Homo sapiens H2BC12, Histone H2B type 1-K

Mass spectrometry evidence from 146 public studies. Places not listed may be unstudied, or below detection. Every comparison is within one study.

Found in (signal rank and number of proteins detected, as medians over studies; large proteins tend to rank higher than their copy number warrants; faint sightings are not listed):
* AMO-1 cells; rank 1 of 5300 (1 study)
* mammary xenograft tumor (Homo sapiens with Mus musculus); rank 4 of 8100 (1 study)
* oral squamous cell carcinoma; rank 3 of 4600 (1 study)
* iPSC-derived podocytes; rank 3 of 3400 (1 study)
* brainstem organoids; rank 3 of 3000 (1 study)
* Ramos cells; rank 6 of 4300 (2 studies, 2 to 9)
* pancreatic neuroendocrine neoplasm; rank 8 of 7000 (1 study)
* vertebral bone marrow; rank 4 of 760 (1 study)
* bone marrow plasma cells; rank 8 of 2800 (1 study)
* NBL-S cells; rank 12 of 3900 (1 study)
* temporal cortex; rank 15 of 5300 (1 study)
* midbrain organoids; rank 17 of 6300 (1 study)
* honeycomb cyst airway; rank 13 of 3500 (1 study)
* Hs 578T cells; rank 18 of 5800 (1 study)
* A673 cells; rank 19 of 6300 (1 study)
* KM12 cells; rank 20 of 6700 (1 study)
* T47D cells; rank 16 of 3600 (3 studies, 5 to 23)
* small airway; rank 14 of 2600 (1 study)
* MEL202 R625G-DEG cells; rank 28 of 7900 (1 study)
* endometrium; rank 22 of 4000 (1 study)
* placenta barrier model; rank 31 of 7000 (1 study)
* adrenal gland; rank 23 of 3600 (1 study)
* cartilage chondrocytes; rank 23 of 3100 (1 study)
* retina; rank 19 of 2100 (1 study)
* epithelium overlying fibroblastic foci; rank 21 of 2500 (1 study)
* MCF7-TR cells; rank 15 of 1300 (1 study)
* alveoli; rank 16 of 1400 (1 study)
* ovary; rank 21 of 2300 (1 study)
* tumor; rank 38 of 6200 (1 study)
* MelJuSo cells; rank 41 of 6700 (1 study)
* NLF cells; rank 31 of 3600 (1 study)
* tonsil; rank 25 of 2200 (1 study)
* fibroblastic foci; rank 29 of 2700 (1 study)
* prostate tumor xenograft; rank 22 of 1500 (1 study)
* A549 cells (Homo sapiens with Human adenovirus C serotype 5); rank 45 of 5600 (1 study)
* skeletal muscle fibers; rank 25 of 1700 (4 studies, 10 to 72)
* PSN1 cells; rank 58 of 8900 (1 study)
* OVCAR-8 cells; rank 51 of 6000 (1 study)
* meibomian gland carcinoma cells; rank 44 of 3800 (1 study)
* anus; rank 43 of 2600 (1 study)
* seminal vesicle; rank 38 of 1800 (1 study)
* HFFF2 cells; rank 78 of 6700 (1 study)
* thyroid; rank 45 of 2200 (1 study)
* appendix; rank 44 of 2000 (1 study)
* medulla oblongata; rank 56 of 2900 (1 study)
* QBI-293 cells; rank 89 of 7000 (1 study)
* placenta; rank 58 of 2500 (1 study)
* C-33 A cells; rank 43 of 1400 (1 study)
* bile duct; rank 67 of 2800 (2 studies, 7 to 130)
* HT-1080 cells; rank 120 of 8500 (2 studies, 66 to 170)
* LN-229 cells; rank 71 of 2900 (1 study)
* white matter; rank 88 of 4100 (2 studies, 31 to 150)
* WI-38 cells; rank 71 of 2500 (1 study)
* HFFF2 cells (Homo sapiens with Human betaherpesvirus 5); rank 120 of 6800 (1 study)
* occipital cortex; rank 97 of 3800 (1 study)
* semen; rank 73 of 1800 (1 study)
* differentiated neural progenitor cells; rank 150 of 5900 (1 study)
* prefrontal cortex; rank 190 of 8500 (1 study)
* SiHa cells; rank 86 of 1400 (1 study)
* palmar fascia; rank 33 of 160 (1 study)
* cortex-derived Silk-Ovarioids; rank 64 of 580 (1 study)
* medulla-derived Silk-Ovarioids; rank 70 of 580 (1 study)
* heart; rank 100 of 1200 (2 studies, 65 to 140)
* HMC3 cells; rank 290 of 8200 (1 study)
* lung microvascular endothelial cells; rank 230 of 4600 (1 study)
* hippocampus; rank 230 of 4200 (3 studies, 82 to 3700)
* BxPC-3 cells; rank 230 of 3400 (2 studies)
* hair shaft; rank 90 of 440 (1 study)
* LNCaP-abl cells; rank 200 of 1900 (1 study)
* tear fluid; rank 250 of 2700 (2 studies, 200 to 290)
* OSU-CLL cells; rank 150 of 840 (1 study)
* thoracic aorta; rank 440 of 6800 (1 study)
* temporal lobe; rank 390 of 3800 (1 study)
* synovial membrane; rank 780 of 7000 (1 study)
* HepaRG cells; rank 440 of 2200 (1 study)
* gingival fibroblasts (Homo sapiens with Human alphaherpesvirus 1); rank 710 of 5200 (1 study)
* parietal cortex; rank 610 of 3700 (1 study)
* lung; rank 580 of 2500 (3 studies, 17 to 3500)
* SK-MEL-28 cells; rank 780 of 3100 (1 study)
* pancreatic cancer cell lines; rank 840 of 3500 (1 study)
* tumor interstitial fluid; rank 710 of 2200 (1 study)
* adipocytes; rank 1000 of 3000 (1 study)
* astrocytes (Homo sapiens with Human immunodeficiency virus 1 with Severe acute respiratory syndrome coronavirus 2); rank 1500 of 5600 (1 study)
* kidney; rank 1200 of 3800 (2 studies, 8 to 2500)
* NB1 cells; rank 1700 of 6700 (1 study)
* lymph node perfusate; rank 880 of 1500 (1 study)
* astrocytes (Homo sapiens with Severe acute respiratory syndrome coronavirus 2); rank 1900 of 5600 (1 study)
* monocyte-derived macrophages; rank 2200 of 5500 (2 studies, 7 to 4300)
* cultured breast cell line; rank 2500 of 6900 (1 study)
* BJ fibroblasts; rank 1500 of 2500 (1 study)
* astrocytes; rank 2300 of 5600 (1 study)
* motor cortex; rank 1700 of 3000 (1 study)
* mesenchymal stem cells; rank 2600 of 6300 (1 study)
* entorhinal cortex; rank 2500 of 4800 (1 study)
* pericytes (Homo sapiens with Human immunodeficiency virus 1 with Severe acute respiratory syndrome coronavirus 2); rank 2900 of 6500 (1 study)
* CA1 region of hippocampus; rank 3100 of 5300 (1 study)
* pericytes; rank 3400 of 6500 (1 study)
* SK-OV-3 cells; rank 3100 of 4800 (1 study)
* pericytes (Homo sapiens with Severe acute respiratory syndrome coronavirus 2); rank 3700 of 6500 (1 study)
* Huh7 cells (Homo sapiens with Severe acute respiratory syndrome coronavirus 2); rank 4200 of 7600 (1 study)
* 293T cells; rank 4400 of 7600 (1 study)
* 293T cells (Homo sapiens with Severe acute respiratory syndrome coronavirus 2); rank 4400 of 7600 (1 study)
* Calu-3 cells; rank 4800 of 7400 (1 study)

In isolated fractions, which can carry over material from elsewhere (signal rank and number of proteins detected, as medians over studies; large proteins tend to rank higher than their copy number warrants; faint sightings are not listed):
* BxPC-3 cells, extracellular vesicles; rank 1 of 3600 (2 studies)
* coronary artery endothelial cells, nucleus; rank 1 of 1200 (1 study)
* U2OS cells, nucleus; rank 3 of 3100 (1 study)
* glomerulus, extracellular matrix-enriched fraction; rank 2 of 1100 (1 study)
* breast cancer bone metastatic cells, Dact1 condensates; rank 3 of 1100 (1 study)
* BxPC-3 cells, extracellular vesicles (Homo sapiens with Rattus norvegicus); rank 3 of 960 (1 study)
* HEK293 cells, chromatin; rank 8 of 4500 (1 study)
* HCT116 cells, extracellular vesicles; rank 3 of 630 (1 study)
* HEK293 cells, nucleoplasm; rank 9 of 3400 (1 study)
* Jurkat cells, extracellular vesicles; rank 8 of 1600 (1 study)
* A3.01 cells, extracellular vesicles; rank 6 of 770 (1 study)
* AMO-1 cells, cell surface; rank 17 of 3400 (1 study)
* 786-O cells, extracellular vesicles; rank 9 of 690 (1 study)
* RPE-1 cells, cell-derived extracellular matrix; rank 14 of 1200 (1 study)
* bronchial epithelial cells, mucus; rank 29 of 4000 (1 study)
* MM.1S cells, cell surface; rank 32 of 2900 (1 study)
* retina, extracellular vesicles; rank 24 of 1300 (1 study)
* nasal epithelial cells, mucus; rank 47 of 4000 (1 study)
* 3D airway model, culture medium; rank 8 of 61 (1 study)
* musculoskeletal amyloidoma, Congo red-positive regions; rank 17 of 260 (1 study)
* 16HBE14o- cells, extracellular vesicles; rank 31 of 830 (1 study)
* MEG-01 cells, secretome; rank 60 of 2300 (1 study)
* HD-MB03 cells, nucleus; rank 71 of 2200 (1 study)
* pancreatic cancer cell lines, nucleus; rank 82 of 2800 (1 study)
* angular gyrus, Sarkosyl-soluble fraction; rank 180 of 4000 (1 study)
* breast fibroblasts, extracellular vesicles; rank 120 of 1900 (1 study)
* saliva, extracellular vesicles; rank 98 of 900 (2 studies, 22 to 170)
* HPDE6-C7 cells, cell-derived extracellular matrix; rank 84 of 570 (1 study)
* HL-60 cells, nucleus; rank 170 of 1300 (1 study)
* HEK293T cells, microsomes; rank 400 of 6400 (1 study)
* Kelly cells, culture medium; rank 170 of 690 (1 study)
* NB-19 cells, culture medium; rank 200 of 750 (1 study)
* HEK293T cells, REEP5-positive ER membrane vesicles; rank 540 of 3700 (1 study)
* BJ fibroblasts, protein aggregates; rank 360 of 1500 (1 study)
* RPE1 cells, chromatin; rank 710 of 4600 (1 study)
* pancreatic cancer cell lines, cell surface; rank 660 of 3600 (1 study)
* PANC-1 cells, extracellular vesicles; rank 590 of 2500 (1 study)
* fetal cortex cerebroids, cellular CHAPS-soluble fraction; rank 640 of 2700 (1 study)
* WI-26 fibroblasts, culture medium; rank 560 of 2000 (1 study)
* PC-3 cells, membranes; rank 850 of 4600 (1 study)

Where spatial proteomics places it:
* chromatin; U2OS cells
* nucleus; SGBS preadipocytes

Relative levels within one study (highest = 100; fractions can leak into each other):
* fractions of DiFi cells: heavy extracellular vesicles 100
* fractions of MDA-MB-231 cells: small extracellular vesicles 100, large extracellular vesicles 16, blebbisomes 15

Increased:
* HIV-1 and SARS-CoV-2 co-infection vs mock, in primary human brain astrocytes cultured from healthy cortical tissue: 2.1-fold (n=3)
* HSV-1 infection 36 h vs 0 h, in human gingival fibroblasts cultured in vitro: 1.7-fold (n=3)
* 50 µM mitragynine (24 h) vs DMSO vehicle, in human HT-29 colorectal adenocarcinoma cells: 2.3-fold (n=5)
* differentiation day 1 (24 h) vs proliferating myoblasts (day -1), in immortalized human KM155C25 skeletal muscle satellite cells: 1.4-fold (n=3)
* 100 nM crenolanib vs DMSO control, in human MOLM-14 acute myeloid leukemia cells: 1.6-fold (n=3)
* crenolanib plus HPI-1 combination vs DMSO control, in human MOLM-14 acute myeloid leukemia cells: 1.3-fold (n=3)
* prostratin vs untreated, in human U937 promonocytic cells: 1.4-fold (n=3)

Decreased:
* about 31-33 weeks vs about 26 weeks of gestation, in albumin-depleted amniotic fluid from pregnant women: 1.5-fold (n=7)
* GTPBP8 knockout vs wild type, in mitochondria isolated from human HEK293 cells: 1.5-fold (n=3)
* LYSET knockout vs wild type, in lysosomes purified from human HEK293T cells: 2.2-fold (n=3)
* Ngn2-induced neurons (18 days) vs hiPSCs, in human hiPSC-derived Ngn2-induced neurons vs human hiPSCs: 2.1-fold (n=2)
* hepatocellular carcinoma vs intrahepatic cholangiocarcinoma on normal liver, in fresh-frozen tumour tissue from patients with liver or bile duct cancers: 2.6-fold (n=6)
* TNF (24 h) vs untreated, in cultured human lung microvascular endothelial cells: 1.5-fold (n=3)
* 3D neurosphere culture vs 2D monolayer culture, in iPSC-derived neural stem cells from human donors: 1.5-fold (n=5)
* Dupuytren's nodule vs normal palmar fascia, in human palmar fascia tissue explants: quantified only in Normal fascia (n=4)
* 500 nM brequinar (7 days) vs DMSO, in human PaTu-8902 pancreatic cancer cells: 1.6-fold (n=3)
* 5 uM brequinar (7 days) vs DMSO, in human PaTu-8902 pancreatic cancer cells: 1.9-fold (n=3)

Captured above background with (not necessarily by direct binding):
* anti-SND1 pull-down vs IgG, uninfected cells, in co-immunoprecipitations from human A549-ACE2 cells: 3.8-fold (n=2)
* alkyne probe ABP816 pull-down vs DMSO, in streptavidin pull-downs of probe-labelled HEK293 cell lysate: quantified only in Probe ABP816 (n=3)
* alkyne probe ABP865 pull-down vs DMSO, in streptavidin pull-downs of probe-labelled HEK293 cell lysate: quantified only in Probe ABP865 (n=3)
* RIPK2-miniTurbo pull-down vs GFP-miniTurbo, both DMSO, in streptavidin pull-downs of miniTurbo proximity labelling in human Flp-In T-REx 293 cells: 3-fold (n=3)
* 3xFLAG-DIDO1 pull-down vs empty vector, in anti-FLAG pull-downs from human HEK293T cells transiently transfected with 3xFLAG constructs: 110-fold (n=3)
* 3xFLAG-DIDO2 pull-down vs empty vector, in anti-FLAG pull-downs from human HEK293T cells transiently transfected with 3xFLAG constructs: 38-fold (n=3)
* 3xFLAG-DIDO3 pull-down vs empty vector, in anti-FLAG pull-downs from human HEK293T cells transiently transfected with 3xFLAG constructs: 55-fold (n=3)
* 3xFLAG-DIDO3 ΔSPOC pull-down vs empty vector, in anti-FLAG pull-downs from human HEK293T cells transiently transfected with 3xFLAG constructs: 65-fold (n=3)
* ERα-Flag BAR without doxycycline vs with doxycycline (ERα-Flag silenced), in anti-Flag BAR pull-downs from human MCF7-Tet-Off cells with inducible ERα-Flag: 2.7-fold (n=3)
* His6-Max pull-down vs His6-GFP control pull-down, in His6-tagged bait pull-downs on m-IMAC columns from human MCF-7 cell lysate: 4.1-fold (n=3, technical repeats)
* DPPA2 pull-down vs mouse IgG control, wild-type clones, in RIME chromatin immunoprecipitations from human NCI-H661 lung cancer cells: 2.1-fold (n=3)
* DPPA4 pull-down in wild-type vs DPPA2+4 double-knockout clones, in RIME chromatin immunoprecipitations from human NCI-H661 lung cancer cells: 5.8-fold (n=4)
* RPA70 pull-down vs IgG control, in anti-RPA70 immunoprecipitates from FACS-sorted G1-phase human U-2 OS FUCCI cells vs anti-IgG control immunoprecipitates from FACS-sorted G1-phase human U-2 OS FUCCI cells: 4.5-fold (n=4)

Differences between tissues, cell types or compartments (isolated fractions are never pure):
* heavy EVs vs small EVs, in conditioned medium of human DiFi colorectal cancer cells grown in a 3D hollow-fiber bioreactor: quantified only in Heavy EVs (n=4)
* nuclear fraction vs cytoplasmic fraction, in Homo sapiens HEK293F cells: quantified only in nucleus input (n=4)
* MoVes vs small EVs, in extracellular vesicles from human MDA-MB-231 breast cancer cells: quantified only in sEVs (n=3)
* purified myelin vs white matter homogenate, in Homo sapiens white matter: 5-fold lower (n=2)

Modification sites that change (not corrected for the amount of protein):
* Y41 phosphorylation (O60814): imatinib vs untreated in K562, in human K562 chronic myeloid leukemia cells and their imatinib-resistant derivative ImR: 1.8-fold lower (n=4)